# 18:0-AMP

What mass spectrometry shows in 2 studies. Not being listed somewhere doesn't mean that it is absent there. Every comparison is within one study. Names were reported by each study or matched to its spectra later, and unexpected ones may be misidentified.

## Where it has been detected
  PANC-1 cells (Homo sapiens) — 2 studies
  MIA PaCa-2 cells (Homo sapiens) — 1 study

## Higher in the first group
  human MiaPaCa2 pancreatic cancer cells; SCD1 knockdown vs non-targeting siRNA: 4.1× (n=3)
  human MiaPaCa2 pancreatic cancer cells; SCD1 knockdown vs non-targeting siRNA, both gemcitabine-resistant: 2.3× (n=3)
  human MiaPaCa2 pancreatic cancer cells; gemcitabine-resistant vs parental control cells, both with non-targeting siRNA: 1.9× (n=3)